Mus musculus Mex3a Mex3 RNA binding family member A [G3UYU0]

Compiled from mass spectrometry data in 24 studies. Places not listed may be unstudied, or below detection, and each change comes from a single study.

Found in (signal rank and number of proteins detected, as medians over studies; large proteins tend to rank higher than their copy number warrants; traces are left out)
- retinal progenitor cells; #1400 of 4700 (1 study)
- posterior presomitic mesoderm; #1800 of 7400 (1 study)
- somites; #1800 of 7500 (1 study)
- neocortex; #1700 of 5100 (1 study)
- anterior presomitic mesoderm; #2100 of 7500 (1 study)
- head; #2000 of 5800 (1 study)
- embryonic cerebral cortex; #2200 of 6200 (2 studies, 1800 to 2500)
- embryo; #2600 of 5700 (1 study)
- neural progenitor cells; #3300 of 6300 (1 study)
- pluripotent stem cells; #3500 of 7000 (1 study)
- spinal cord neural stem cells; #3300 of 5400 (1 study)
- embryonic fibroblasts; #3700 of 6600 (2 studies, 3600 to 3900)
- gastruloids; #3000 of 4400 (1 study)
- cortical neurons; #4300 of 7300 (2 studies, 3900 to 4700)
- LM3 cells; #3900 of 5800 (1 study)
- embryonic stem cells; #4300 of 6800 (3 studies, 3500 to 4600)
- spinal cord stem cell cultures; #4900 of 7700 (1 study)
- primary neurons; #6100 of 9200 (1 study)

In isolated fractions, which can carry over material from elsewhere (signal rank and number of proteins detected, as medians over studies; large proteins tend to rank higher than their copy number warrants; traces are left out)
- frontal cortex, synaptosomes; #560 of 3000 (1 study)

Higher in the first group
- mouse embryonic stem cells (E14TG2a) differentiated towards epiblast-like cells | 72 h of epiblast-like cell induction vs untreated | 1.6x (n=4)
- mouse embryonic stem cell-derived gastruloids | 96 h vs 0 h | 2.4x (n=3)
- mouse embryonic stem cell-derived gastruloids | 120 h vs 0 h | 4.6x (n=3)
- mouse embryonic stem cell-derived gastruloids | 72 h vs 0 h | 2.2x (n=3)
- retina of Oat mutant mouse line | Oat knockout vs heterozygous | 1.9x (n=4)

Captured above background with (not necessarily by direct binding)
- anti-FLAG pull-downs from Eif4a2-knockout mouse embryonic stem cells | FLAG-Eif4a2 isoform 1 pull-down vs empty FLAG vector | quantified only in Eif4a2 iso1 (n=3)
- oligo-dT pull-downs of mRNA-bound proteins from mouse mIMCD-3 cells | UV-crosslinked vs non-crosslinked oligo-dT pull-down, normoxia | 2.1x (n=4)

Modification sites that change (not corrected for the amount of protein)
- S308 phosphorylation (G3UYU0): mouse embryonic stem cells grown in SILAC medium | etoposide (0.5 µM, 4 h) vs untreated | 1.6x lower (n=2)
- S308 phosphorylation (G3UYU0): Erk1-knockout, Erk2-null mouse embryonic stem cells expressing analogue-sensitive Erk2 Q103A and inducible cRAF-ErT2 | 4OHT induction of cRAF-ErT2 (2 h) vs non-induced, both with DMSO | 1.6x higher (n=3)
- S462 phosphorylation (G3UYU0): Erk1-knockout, Erk2-null mouse embryonic stem cells expressing analogue-sensitive Erk2 Q103A and inducible cRAF-ErT2 | 4OHT induction of cRAF-ErT2 (2 h) vs non-induced, both with DMSO | 1.5x higher (n=3)
- S462 phosphorylation (G3UYU0): Erk1-knockout, Erk2-null mouse embryonic stem cells expressing analogue-sensitive Erk2 Q103A and inducible cRAF-ErT2 | 1-NM-PP1 vs DMSO pretreatment, both with 4OHT induction | 1.8x lower (n=3)